== Proteins of the larval midgut of Drosophila melanogaster (1 to 465 of 1395) ==

Whole midguts were dissected from third instar Drosophila melanogaster larvae and their total protein was analysed by shotgun mass spectrometry. The study aimed to find carbohydrate-active enzymes, including lytic polysaccharide monooxygenases, which oxidatively cleave polysaccharides such as chitin. The midgut is lined by a chitin-containing peritrophic matrix and wrapped in visceral muscle.

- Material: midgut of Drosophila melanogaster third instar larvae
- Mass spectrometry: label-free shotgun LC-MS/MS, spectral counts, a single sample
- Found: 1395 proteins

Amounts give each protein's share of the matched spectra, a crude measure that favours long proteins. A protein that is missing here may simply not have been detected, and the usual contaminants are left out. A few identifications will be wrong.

- Vha68-2 – H(+)-transporting two-sector ATPase  11000 ppm
- Mhc – Myosin heavy chain, isoform S  11000 ppm
- trol – Terribly reduced optic lobes, isoform AZ  8500 ppm
- CG13492 – DUF753 domain-containing protein  8300 ppm
- Act5C – Actin 5C, isoform E  7900 ppm
- eEF1alpha1 – Elongation factor 1-alpha 1  6900 ppm
- alpha-Spec – Alpha spectrin, isoform C  6300 ppm
- Myo61F – Unconventional myosin IC  6200 ppm
- alphaTub84B – Tubulin alpha-1 chain  5900 ppm
- ATPsynbeta – ATP synthase subunit beta  5900 ppm
- Vha55 – Vacuolar H[+]-ATPase 55kD subunit, isoform C  5800 ppm
- Chc – Clathrin heavy chain  5800 ppm
- sesB – Stress-sensitive B, isoform E  5700 ppm
- eEF2 – Eukaryotic translation elongation factor 2  5700 ppm
- sls – Sallimus, isoform S  5000 ppm
- beta-Spec – Spectrin beta chain  4700 ppm
- porin – Porin, isoform D  4700 ppm
- betaTub56D – Tubulin beta-1 chain  4500 ppm
- Dmel\CG31198 – Aminopeptidase  4500 ppm
- Argk – Arginine kinase, isoform G  4300 ppm
- Pdi – Protein disulfide-isomerase  4200 ppm
- Dhc64C – Dynein heavy chain 64C, isoform D  4200 ppm
- Hsp83 – Heat shock protein 83, isoform B  4200 ppm
- bt – Bent, isoform I  4100 ppm
- CG5839 – Aminopeptidase  4100 ppm
- GH07925p – Short/branched chain specific acyl-CoA dehydrogenase, mitochondrial  3900 ppm
- VhaSFD – Vacuolar H[+]-ATPase SFD subunit, isoform E  3900 ppm
- Nc73EF – Neural conserved at 73EF, isoform I  3800 ppm
- Myo31DF – Unconventional myosin ID  3700 ppm
- Pcb – Pyruvate carboxylase  3400 ppm
- Vha44 – Vacuolar H[+] ATPase 44kD subunit, isoform F  3400 ppm
- mesh – Protein mesh  3300 ppm
- Aldh – Aldehyde dehydrogenase  3300 ppm
- blw – ATP synthase subunit alpha, mitochondrial  3300 ppm
- zip – Zipper, isoform C  3300 ppm
- kst – Karst, isoform B  3300 ppm
- Hsc70-4 – Heat shock protein cognate 4, isoform G  3200 ppm
- CG8774 – CG8774, isoform B  3100 ppm
- Prm – FI03688p  3100 ppm
- Act57B – Actin-57B  2900 ppm
- Adh – Alcohol dehydrogenase  2900 ppm
- Acon – Aconitate hydratase, mitochondrial  2900 ppm
- Fim – FI19014p1  2800 ppm
- CG7920 – CG7920, isoform A  2800 ppm
- D2hgdh – CG3835, isoform A  2800 ppm
- CG8775 – glutamyl aminopeptidase  2800 ppm
- Cs1 – Probable citrate synthase, mitochondrial  2700 ppm
- Gdh – Glutamate dehydrogenase, mitochondrial  2700 ppm
- Hsp60A – Heat shock protein 60A  2600 ppm
- Rack1 – Receptor of activated protein kinase C 1, isoform C  2600 ppm
- UQCR-C1 – Mitochondrial-processing peptidase subunit beta  2600 ppm
- Tudor-SN – Staphylococcal nuclease domain-containing protein 1  2600 ppm
- Vha100-2 – V-type proton ATPase subunit a  2500 ppm
- 14-3-3epsilon – 14-3-3 protein epsilon  2500 ppm
- Irp-1B – Aconitate hydratase  2500 ppm
- RpL3 – Large ribosomal subunit protein uL3  2400 ppm
- Gapdh2 – Glyceraldehyde-3-phosphate dehydrogenase  2400 ppm
- CG9527 – Acyl-coenzyme A oxidase  2300 ppm
- LManV – Alpha-mannosidase  2300 ppm
- Past1 – EH domain containing protein  2300 ppm
- Vha26 – Vacuolar H[+]-ATPase 26kD subunit, isoform C  2300 ppm
- SdhA – Succinate dehydrogenase [ubiquinone] flavoprotein subunit, mitochondrial  2300 ppm
- CG9380 – CG9380, isoform D  2200 ppm
- Mfe2 – Peroxisomal multifunctional enzyme type 2, isoform B  2200 ppm
- LManVI – Alpha-mannosidase  2200 ppm
- TER94 – vesicle-fusing ATPase  2200 ppm
- Pyk – Pyruvate kinase  2200 ppm
- Gp93 – Heat shock protein 83  2200 ppm
- Cyp9f2 – Probable cytochrome P450 9f2  2200 ppm
- Atpalpha – Sodium/potassium-transporting ATPase subunit alpha  2100 ppm
- Dmel\CG8773 – Aminopeptidase  2100 ppm
- Idh – Isocitrate dehydrogenase  2100 ppm
- Mtpalpha – Mitochondrial trifunctional protein alpha subunit, isoform B  2100 ppm
- Gpdh – Glycerol-3-phosphate dehydrogenase  2100 ppm
- apolpp – Apolipophorin, isoform B  2100 ppm
- CG9914 – CG9914, isoform A  2000 ppm
- CtsB1 – Cathepsin B1, isoform A  2000 ppm
- 14-3-3zeta – 14-3-3 protein zeta  2000 ppm
- Got1 – Glutamate oxaloacetate transaminase 1, isoform B  1900 ppm
- eIF4A – Eukaryotic initiation factor 4A  1900 ppm
- RpS27A – Ubiquitin-ribosomal protein eS31 fusion protein  1900 ppm
- Vha36-1 – V-type proton ATPase subunit D 1  1900 ppm
- SERCA – Calcium-transporting ATPase  1900 ppm
- sea – Citrate transport protein  1900 ppm
- CG17896 – Probable methylmalonate-semialdehyde/malonate-semialdehyde dehydrogenase [acylating], mitochondrial  1800 ppm
- Rtnl1 – Reticulon-like protein  1800 ppm
- Cyp6a23 – Probable cytochrome P450 6a23  1800 ppm
- Cyp4d1 – Cytochrome P450 4d1  1800 ppm
- ERp60 – Protein disulfide-isomerase  1700 ppm
- tsr – Cofilin/actin-depolymerizing factor homolog  1700 ppm
- ATPsyngamma – ATP synthase subunit gamma, mitochondrial  1700 ppm
- LManII – Alpha-mannosidase  1700 ppm
- Mpcp2 – Phosphate carrier protein, mitochondrial  1700 ppm
- Spn55B – SD11922p  1700 ppm
- RpL4 – Large ribosomal subunit protein uL4  1700 ppm
- cathD – Cathepsin D  1700 ppm
- UQCR-C2 – AT02348p  1700 ppm
- eEF1gamma – Elongation factor 1-gamma  1700 ppm
- Mal-A3 – Maltase A3  1700 ppm
- Dmel\CG7430 – Dihydrolipoyl dehydrogenase  1700 ppm
- fabp – Fatty acid bindin protein, isoform B  1700 ppm
- Msp300 – Muscle-specific protein 300 kDa  1700 ppm
- Moe – Moesin, isoform K  1700 ppm
- Amy-p – Alpha-amylase A  1600 ppm
- rhea – Rhea, isoform G  1600 ppm
- Tctp – Translationally controlled tumor protein ortholog, isoform B  1600 ppm
- Actn – Alpha actinin, isoform G  1600 ppm
- Cat – Catalase  1600 ppm
- betaTub97EF – Tubulin beta chain  1600 ppm
- vkg – Viking, isoform A  1600 ppm
- CG31087 – Uncharacterized protein, isoform A  1600 ppm
- Rpn1 – 26S proteasome regulatory complex subunit p97  1600 ppm
- Cyp1 – Peptidyl-prolyl cis-trans isomerase  1600 ppm
- betaCOP – Coatomer subunit beta  1600 ppm
- CG1440 – CG1440, isoform D  1600 ppm
- RpS3 – Ribosomal protein S3, isoform B  1600 ppm
- capt – Adenylyl cyclase-associated protein  1500 ppm
- RpS3A – Small ribosomal subunit protein eS1  1500 ppm
- CG6543 – CG6543, isoform A  1500 ppm
- prtp – Thioredoxin domain-containing protein 5 homolog  1500 ppm
- DppIII – Dipeptidyl peptidase 3  1500 ppm
- alphaCOP – Coatomer subunit alpha  1500 ppm
- CG6891 – CG6891, isoform A  1500 ppm
- Ppn – Papilin  1500 ppm
- Dmel\CG9674 – CG9674, isoform F  1500 ppm
- Dmel\CG5958 – MIP26555p1  1500 ppm
- awd – Nucleoside diphosphate kinase  1500 ppm
- Gdi – Rab GDP dissociation inhibitor  1500 ppm
- Spn42Da – IP16419p  1500 ppm
- shot – Short stop, isoform H  1500 ppm
- Sec61alpha – DSec61alpha  1400 ppm
- sta – Small ribosomal subunit protein uS2  1400 ppm
- AnxB9 – Annexin  1400 ppm
- Aldh-III – Aldehyde dehydrogenase  1400 ppm
- RpS8 – 40S ribosomal protein S8  1400 ppm
- Gs2 – Glutamine synthetase  1400 ppm
- GlyP – Alpha-1,4 glucan phosphorylase  1400 ppm
- CG1640 – CG1640, isoform A  1400 ppm
- ATPsynB – ATP synthase subunit b, mitochondrial  1400 ppm
- Calr – Calreticulin, isoform B  1400 ppm
- GCS2alpha – Glucosidase II subunit alpha  1400 ppm
- eIF3a – Eukaryotic translation initiation factor 3 subunit A  1400 ppm
- RpS4 – 40S ribosomal protein S4  1400 ppm
- Jon99Ciii – Jonah 99Ciii, isoform B  1400 ppm
- scb – Integrin alpha-PS3  1400 ppm
- Acaa – HL08109p  1400 ppm
- up – Upheld, isoform O  1400 ppm
- l(2)gl – Lethal (2) giant larvae, isoform G  1400 ppm
- mys – Integrin beta  1400 ppm
- Uba1 – Ubiquitin activating enzyme 1, isoform C  1300 ppm
- bgm – Bubblegum, isoform C  1300 ppm
- CG17109 – Aminoacylase  1300 ppm
- Rpn5 – GH11341p  1300 ppm
- SdhB – Succinate dehydrogenase [ubiquinone] iron-sulfur subunit, mitochondrial  1300 ppm
- Vinc – Vinculin, isoform B  1300 ppm
- Cyp9b2 – Cytochrome P450 9b2  1300 ppm
- cher – Cheerio, isoform I  1300 ppm
- scu – 3-hydroxyacyl-CoA dehydrogenase type-2  1300 ppm
- Cndp2 – Carnosine dipeptidase 2, isoform A  1300 ppm
- RpL18 – Ribosomal protein L18, isoform B  1300 ppm
- Dip-B – Dipeptidase B, isoform A  1300 ppm
- Sply – Sphingosine-1-phosphate lyase  1300 ppm
- RpS2 – Ribosomal protein S2, isoform B  1300 ppm
- Dmel\CG11961 – FXNA-like protease  1300 ppm
- CG6726 – Aminoacylase  1300 ppm
- Hsc70-3 – Endoplasmic reticulum chaperone BIP  1300 ppm
- Dmel\CG7470 – CG7470, isoform A  1300 ppm
- Pebp1 – LP12095p  1300 ppm
- Trxr1 – Thioredoxin reductase 1, mitochondrial  1300 ppm
- hts – Hu li tai shao, isoform Q  1300 ppm
- Cyt-c1 – Cytochrome c1, isoform A  1300 ppm
- RpL9 – Ribosomal protein L9, isoform C  1200 ppm
- Sccpdh2 – RH49330p  1200 ppm
- Acsx5 – RE54693p  1200 ppm
- ND-49 – Complex I-49kD  1200 ppm
- Hibadh – 3-hydroxyisobutyrate dehydrogenase, mitochondrial  1200 ppm
- CG7461 – CG7461, isoform B  1200 ppm
- Gabat – Gamma-aminobutyric acid transaminase, isoform A  1200 ppm
- Jheh1 – Epoxide hydrolase  1200 ppm
- AspRS – Aspartyl-tRNA synthetase, isoform A  1200 ppm
- Sec23 – Sec23 ortholog, isoform E  1200 ppm
- CG9248 – CG9248, isoform A  1200 ppm
- Mcad – Medium-chain specific acyl-CoA dehydrogenase, mitochondrial  1200 ppm
- CG10602 – Leukotriene A(4) hydrolase  1200 ppm
- Rpn2 – Regulatory particle non-ATPase 2, isoform C  1200 ppm
- Psa – Puromycin-sensitive aminopeptidase  1200 ppm
- Karybeta3 – FI07923p  1200 ppm
- lost – LD30155p  1100 ppm
- VhaAC39-1 – V-type proton ATPase subunit d 1  1100 ppm
- CG8036 – CG8036, isoform B  1100 ppm
- Mdh2 – Malate dehydrogenase, mitochondrial  1100 ppm
- CG9673 – CG9673, isoform A  1100 ppm
- Idh3a – Probable isocitrate dehydrogenase [NAD] subunit alpha, mitochondrial  1100 ppm
- flr – Actin-interacting protein 1  1100 ppm
- Hsdl2 – Hydroxysteroid dehydrogenase-like protein 2  1100 ppm
- Dp1 – Dodeca-satellite-binding protein 1, isoform A  1100 ppm
- Cp1 – Cysteine proteinase-1, isoform D  1100 ppm
- Chd64 – Transgelin  1100 ppm
- RpLP0 – 60S acidic ribosomal protein P0  1100 ppm
- Fum1 – fumarate hydratase  1100 ppm
- RpS15Aa – GEO07866p1  1100 ppm
- Ance – Angiotensin converting enzyme, isoform C  1100 ppm
- Dmel\CG3987 – GH09123p  1100 ppm
- SP151 – Peptidase S1 domain-containing protein  1100 ppm
- Jon65Aiv – Jonah 65Aiv  1100 ppm
- FASN1 – Fatty acid synthase 1, isoform C  1100 ppm
- Lsp1gamma – Larval serum protein 1 gamma chain  1100 ppm
- CG3884-RB – IP19903p  1100 ppm
- Nurf-38 – Nucleosome remodeling factor-38kD, isoform B  1100 ppm
- ND-75 – NADH dehydrogenase (Ubiquinone) 75 kDa subunit, isoform B  1100 ppm
- eIF4G1 – Eukaryotic translation initiation factor 4G, isoform B  1100 ppm
- Men-b – Malic enzyme  1100 ppm
- Swim – RE01730p  1100 ppm
- AOX1 – Aldehyde oxidase 1  1100 ppm
- RpS6 – Small ribosomal subunit protein eS6  1100 ppm
- Cpr – NADPH--cytochrome P450 reductase  1100 ppm
- Cyp4ad1 – Probable cytochrome P450 4ad1  1100 ppm
- Acsl – Acyl-CoA synthetase long-chain, isoform J  1100 ppm
- jar – Jaguar, isoform L  1100 ppm
- RpS14a – Small ribosomal subunit protein uS11A  1000 ppm
- Arf79F – ADP ribosylation factor at 79F, isoform J  1000 ppm
- Dmel\CG5355 – Prolyl endopeptidase  1000 ppm
- CG44245 – Uncharacterized protein, isoform A  1000 ppm
- CG15534 – Sphingomyelin phosphodiesterase  1000 ppm
- Ar1 – Aldo-keto reductase 1B  1000 ppm
- AhcyL1 – Adenosylhomocysteinase-like 1  1000 ppm
- Mdh1 – Malate dehydrogenase  1000 ppm
- Vha14-1 – V-type proton ATPase subunit F 1  1000 ppm
- RpL7 – Ribosomal protein L7, isoform B  1000 ppm
- c11.1 – C11.1, isoform A  1000 ppm
- RpL18A – Large ribosomal subunit protein eL20  1000 ppm
- CG2915-RB – CG2915, isoform A  1000 ppm
- Jon66Ci – trypsin  1000 ppm
- RpL15 – Ribosomal protein L15  1000 ppm
- Acbp5 – Acyl-CoA binding protein 5  1000 ppm
- Adgf-A – Adenosine deaminase-related growth factor A  1000 ppm
- Sar1 – small monomeric GTPase  1000 ppm
- RpS18 – Small ribosomal subunit protein uS13  980 ppm
- Cyp9c1 – Cytochrome P450 9c1  980 ppm
- Acat1 – Acetyl-CoA acetyltransferase 1, isoform A  980 ppm
- CG7834 – CG7834, isoform A  980 ppm
- RpL10Ab – Large ribosomal subunit protein uL1  980 ppm
- RpL5 – Large ribosomal subunit protein uL18  980 ppm
- GstT4 – GH16740p  980 ppm
- Jafrac1 – Thioredoxin peroxidase 1, isoform C  980 ppm
- Got2 – Aspartate aminotransferase  980 ppm
- Men – Malic enzyme  980 ppm
- Aralar – Electrogenic aspartate/glutamate antiporter Aralar, mitochondrial  980 ppm
- veil – 5'-nucleotidase  980 ppm
- NTPase – NTPase, isoform F  980 ppm
- CtsF – Cathepsin F  980 ppm
- ATPCL – ATP-citrate synthase  980 ppm
- Ar3 – BcDNA.GH10614  980 ppm
- Ald – Fructose-bisphosphate aldolase  980 ppm
- Jon65Aiii – GH01508p  980 ppm
- CG9331 – CG9331, isoform B  980 ppm
- LamC – Lamin-C  930 ppm
- CG8839 – CG8839, isoform A  930 ppm
- Dmel\CG4729 – CG4729, isoform E  930 ppm
- l(2)37Cc – Lethal (2) 37Cc, isoform D  930 ppm
- skap – Succinate--CoA ligase  930 ppm
- l(2)efl – Lethal (2) essential for life, isoform C  930 ppm
- Arpc1 – Actin related complex p41 subunit  930 ppm
- Muc55B – Mucin 55B, isoform A  930 ppm
- Mtch – LD43650p  930 ppm
- RpL7A – Ribosomal protein L7A, isoform E  930 ppm
- Fdh – Alcohol dehydrogenase class-3  930 ppm
- Col4a1 – Collagen alpha-1(IV) chain  930 ppm
- RpS9 – Small ribosomal subunit protein uS4  930 ppm
- kcc – Kazachoc, isoform F  930 ppm
- eIF3m – Eukaryotic translation initiation factor 3 subunit M  930 ppm
- Jheh3 – Epoxide hydrolase  930 ppm
- Sap-r – BcDNA.GH08312  930 ppm
- Ldsdh1 – Short-chain dehydrogenase/reductase 3  930 ppm
- Pp2A-29B – Protein phosphatase PP2A regulatory subunit A  930 ppm
- beta'COP – Coatomer subunit beta'  930 ppm
- His4r – Histone H4  930 ppm
- OstDelta – Oligosaccharide transferase delta subunit, isoform B  930 ppm
- Dmel\CG4753 – CG4753, isoform A  930 ppm
- msk – D-Importin 7/RanBP7  930 ppm
- Fer2LCH – Ferritin  930 ppm
- Pdhb – Pyruvate dehydrogenase E1 component subunit beta, mitochondrial  930 ppm
- AP-1-2beta – AP complex subunit beta  930 ppm
- Mitofilin – MICOS complex subunit MIC60  930 ppm
- ome – Venom dipeptidyl peptidase 4  930 ppm
- RpL10 – Ribosomal protein L10, isoform E  930 ppm
- Dmel\CG13893 – RE68566p  870 ppm
- CG5177 – Trehalose 6-phosphate phosphatase  870 ppm
- Mf – MIP06826p  870 ppm
- AlaRS – Alanine--tRNA ligase, cytoplasmic  870 ppm
- JhI-26 – Juvenile hormone-inducible protein 26  870 ppm
- Fatp – Fatty acid (Long chain) transport protein, isoform F  870 ppm
- Gfat2 – glutamine--fructose-6-phosphate transaminase (isomerizing)  870 ppm
- Phb2 – Prohibitin  870 ppm
- RpL23 – Large ribosomal subunit protein uL14  870 ppm
- Dmel\CG15829 – Acyl-CoA binding protein 6, isoform A  870 ppm
- Gss2 – Glutathione synthetase  870 ppm
- ACC – Acetyl-CoA carboxylase, isoform A  870 ppm
- ATPsynD – ATP synthase subunit d, mitochondrial  870 ppm
- Rab1 – FI01544p  870 ppm
- Khc – Kinesin heavy chain  870 ppm
- Hsc70Cb – Hsc70Cb, isoform G  870 ppm
- Hsc70-5 – Heat shock protein cognate 5, isoform B  870 ppm
- Trap1 – Heat shock protein 75 kDa, mitochondrial  870 ppm
- CG5044-RB – 3-hydroxyisobutyryl-CoA hydrolase, mitochondrial  870 ppm
- Dmel\CG13321 – RE03883p  870 ppm
- Vha68-1 – H(+)-transporting two-sector ATPase  820 ppm
- RpL12 – Large ribosomal subunit protein uL11  820 ppm
- RpL14 – Large ribosomal subunit protein eL14  820 ppm
- wal – Electron transfer flavoprotein subunit alpha  820 ppm
- Dmel\CG17597 – propanoyl-CoA C-acyltransferase  820 ppm
- RpL26 – GEO07453p1  820 ppm
- Rab11 – Rab11  820 ppm
- Jon65Ai – trypsin  820 ppm
- CG3209 – CG3209, isoform D  820 ppm
- Pepck2 – Phosphoenolpyruvate carboxykinase [GTP]  820 ppm
- ND-51 – NADH dehydrogenase [ubiquinone] flavoprotein 1, mitochondrial  820 ppm
- GstT1 – Glutathione S transferase T1  820 ppm
- RpS7 – Ribosomal protein S7, isoform E  820 ppm
- CG31548 – Ketoreductase domain-containing protein  820 ppm
- ND-39 – NADH dehydrogenase (Ubiquinone) 39 kDa subunit, isoform A  820 ppm
- gammaCOP – Coatomer subunit gamma  820 ppm
- Eno – Enolase, isoform F  820 ppm
- ApepP – Xaa-Pro aminopeptidase ApepP  820 ppm
- Pdxk – Pyridoxal kinase  820 ppm
- Prosalpha6 – Proteasome subunit alpha type  820 ppm
- Rpt4 – Regulatory particle triple-A ATPase 4  820 ppm
- ND-30 – NADH dehydrogenase [ubiquinone] iron-sulfur protein 3, mitochondrial  820 ppm
- Dmel\CG14120 – DNA/RNA non-specific endonuclease domain-containing protein  820 ppm
- GstD1 – Glutathione S-transferase D1  820 ppm
- Cyp12a4 – Probable cytochrome P450 12a4, mitochondrial  820 ppm
- RpL6 – Ribosomal protein L6, isoform A  820 ppm
- Arp3 – Actin-related protein 3  820 ppm
- PMCA – Calcium-transporting ATPase  820 ppm
- alpha-Est5 – Alpha-Esterase-5, isoform B  820 ppm
- Aldh7A1 – aldehyde dehydrogenase (NAD(+))  820 ppm
- EG:25E8.1 – CG2918, isoform A  760 ppm
- Usp14 – Ubiquitin carboxyl-terminal hydrolase  760 ppm
- CG15347-RB – LP18071p  760 ppm
- CG9021 – CG9021, isoform A  760 ppm
- coro – Coronin  760 ppm
- Tpi – Triosephosphate isomerase  760 ppm
- Rho1 – Ras-like GTP-binding protein Rho1  760 ppm
- Hmu – Adipocyte plasma membrane-associated protein Hemomucin  760 ppm
- Arpc2 – Arp2/3 complex 34 kDa subunit  760 ppm
- eEF1beta – Elongation factor 1 beta, isoform C  760 ppm
- CG2930 – CG2930, isoform E  760 ppm
- pAbp – Polyadenylate-binding protein  760 ppm
- RpS10b – Ribosomal protein S10b, isoform D  760 ppm
- Prosalpha5 – Proteasome subunit alpha type-5  760 ppm
- Fpps – Farnesyl pyrophosphate synthase  760 ppm
- Mtpbeta – acetyl-CoA C-acyltransferase  760 ppm
- TppII – Tripeptidyl-peptidase II, isoform E  760 ppm
- Dip-C – Dipeptidase C, isoform A  760 ppm
- shi – Shibire, isoform F  760 ppm
- Clic – Chloride intracellular channel Clic  760 ppm
- CCT2 – T-complex protein 1 subunit beta  760 ppm
- CCT7 – T-complex protein 1 subunit eta  760 ppm
- AMPdeam – AMP deaminase  760 ppm
- Pgd – 6-phosphogluconate dehydrogenase, decarboxylating  760 ppm
- ND-PDSW – CG8844 protein  760 ppm
- CG6439 – CG6439, isoform A  760 ppm
- CDase – Ceramidase, isoform B  760 ppm
- CCT1 – Tcp1-like, isoform B  760 ppm
- Dmel\CG1371 – Nodal modulator 3  760 ppm
- Vha100-5 – V-type proton ATPase subunit a  760 ppm
- Uggt – UDP-glucose:glycoprotein glucosyltransferase  710 ppm
- emb – Embargoed, isoform B  710 ppm
- CG30069 – SAXO downstream of blistered  710 ppm
- Tep4 – Thioester-containing protein 4, isoform B  710 ppm
- eIF3e – Eukaryotic translation initiation factor 3 subunit E  710 ppm
- Prosalpha4 – Proteasome subunit alpha type-7-1  710 ppm
- RpS16 – Small ribosomal subunit protein uS9  710 ppm
- alpha-Est4 – Alpha-Esterase-4  710 ppm
- RpL23A – FI01658p  710 ppm
- Mlp84B – Muscle LIM protein Mlp84B  710 ppm
- l(1)G0334 – Pyruvate dehydrogenase E1 component subunit alpha  710 ppm
- CG1733 – LD47544p  710 ppm
- Ivd – Isovaleryl-CoA dehydrogenase, mitochondrial  710 ppm
- GstE12 – Glutathione S transferase E12, isoform A  710 ppm
- RhoGDI – Rho GDP-dissociation inhibitor 3  710 ppm
- RpS17 – Small ribosomal subunit protein eS17  710 ppm
- Scsalpha1 – Succinate--CoA ligase [ADP/GDP-forming] subunit alpha, mitochondrial  710 ppm
- RpL8 – Large ribosomal subunit protein uL2  710 ppm
- Rab2 – Ras-related protein Rab-2  710 ppm
- tzn – Tenzing norgay, isoform B  710 ppm
- Rop – Ras opposite, isoform B  710 ppm
- Tig – Tiggrin, isoform B  710 ppm
- CCT3 – T-complex protein 1 subunit gamma  710 ppm
- Sord2 – Sorbitol dehydrogenase  710 ppm
- faf – ubiquitinyl hydrolase 1  710 ppm
- Vha100-4 – V-type proton ATPase subunit a  710 ppm
- GC1 – Glutamate carrier 1, isoform A  710 ppm
- CG11034 – Venom dipeptidyl peptidase 4  710 ppm
- Ppat-Dpck – Bifunctional phosphopantetheine adenylyltransferase-Dephospho-CoA kinase  710 ppm
- Ctr1B – Copper transporter 1B  710 ppm
- Ak2 – Adenylate kinase 2  710 ppm
- RpLP2 – Large ribosomal subunit protein P2  710 ppm
- Mec2 – Mec2  710 ppm
- sgl – UDP-glucose 6-dehydrogenase  710 ppm
- Sec31 – Sec31 ortholog, isoform C  650 ppm
- Argl – Argininosuccinate lyase, isoform B  650 ppm
- Ost48 – Dolichyl-diphosphooligosaccharide--protein glycosyltransferase 48 kDa subunit  650 ppm
- poe – Purity of essence, isoform B  650 ppm
- eca – Transmembrane emp24 domain-containing protein eca  650 ppm
- PHGPx – Glutathione peroxidase  650 ppm
- eIF3c – Eukaryotic translation initiation factor 3 subunit C  650 ppm
- regucalcin – Regucalcin homologue  650 ppm
- Dmel\CG17514 – Lethal (3) 80Fj, isoform A  650 ppm
- ND-19 – NADH dehydrogenase [ubiquinone] 1 alpha subcomplex subunit 8  650 ppm
- CCT8 – T-complex protein 1 subunit theta  650 ppm
- Dmel\CG10116 – Lipase domain-containing protein  650 ppm
- Dmel\CG4115 – LD12305p  650 ppm
- anon-WO0140519.208 – LD45181p  650 ppm
- Hel25E – ATP-dependent RNA helicase WM6  650 ppm
- Arp2 – Actin-related protein 2  650 ppm
- RpL19 – Large ribosomal subunit protein eL19  650 ppm
- epsilonTry – Trypsin epsilon  650 ppm
- cpb – Capping protein beta, isoform B  650 ppm
- Mal-A1 – Maltase A1  650 ppm
- LanA – Laminin subunit alpha  650 ppm
- Rpn9 – 26S proteasome regulatory complex subunit p39A  650 ppm
- Lmpt – Limpet, isoform D  650 ppm
- Cyp28a5 – Probable cytochrome P450 28a5  650 ppm
- GluProRS – Bifunctional glutamate/proline--tRNA ligase  650 ppm
- Dmel\CG6180 – GH25425p  650 ppm
- Prosbeta1 – Proteasome subunit beta type  650 ppm
- Pmp70 – Pmp70, isoform C  650 ppm
- Rpn3 – Regulatory particle non-ATPase 3, isoform B  650 ppm
- Alp4 – Alkaline phosphatase 4  650 ppm
- CG1902 – CG1902, isoform A  650 ppm
- CG1532 – CG1532, isoform A  650 ppm
- Sgs5 – Salivary glue protein Sgs-5  650 ppm
- CG31086 – Uncharacterized protein, isoform A  650 ppm
- COX5A – Cytochrome c oxidase subunit 5A, isoform C  650 ppm
- sqd – Squid, isoform E  650 ppm
- CG5028-RC – CG5028, isoform C  650 ppm
- ND-B17 – GM23292p  650 ppm
- RpL13A – Large ribosomal subunit protein uL13  650 ppm
- Dak1 – UMP-CMP kinase  600 ppm
- RpS19a – Ribosomal protein S19a, isoform C  600 ppm
- RpS13 – Small ribosomal subunit protein uS15  600 ppm
- Tapdelta – Translocon-associated protein subunit delta  600 ppm
- muc – CG5261, isoform A  600 ppm
- Prosalpha7 – Proteasome subunit alpha type-3  600 ppm
- Sod1 – Superoxide dismutase [Cu-Zn]  600 ppm
- Pepck1 – Phosphoenolpyruvate carboxykinase [GTP]  600 ppm
- RpS23 – Small ribosomal subunit protein uS12  600 ppm
- Rpn6 – Regulatory particle non-ATPase 6, isoform C  600 ppm
- bel – Belle, isoform B  600 ppm
- Rpt6 – 26S proteasome regulatory subunit 8  600 ppm
- RpS12 – Small ribosomal subunit protein eS12  600 ppm
- COX6B – Cytochrome c oxidase subunit  600 ppm
- sphe – trypsin  600 ppm
- Dmel\CG13887 – Endoplasmic reticulum transmembrane protein  600 ppm
- deltaTry – Trypsin delta  600 ppm
- Cyt-b5 – Cytochrome b5  600 ppm
- Tina-1 – Troponin C-akin-1 protein  600 ppm
- His2B – Histone H2B  600 ppm
- eIF3k – Eukaryotic translation initiation factor 3 subunit K  600 ppm
- Prosbeta7 – Proteasome subunit beta type-4  600 ppm
- LManI – Alpha-mannosidase  600 ppm
- CG3609 – CG3609, isoform A  600 ppm
- su(r) – Dihydropyrimidine dehydrogenase  600 ppm
- CG18585 – Zinc carboxypeptidase A 1  600 ppm

Subunits of the vacuolar proton ATPase (Vha68-2, Vha55, Vha44, VhaSFD) and several aminopeptidases rank highly, as expected for an absorptive, acid-secreting gut epithelium, along with the brush-border myosins Myo31DF and Myo61F. Myosin heavy chain and the giant sarcomeric protein sallimus come from the visceral muscle surrounding the gut. Counting spectra tends to favour very large proteins such as spectrins and sallimus.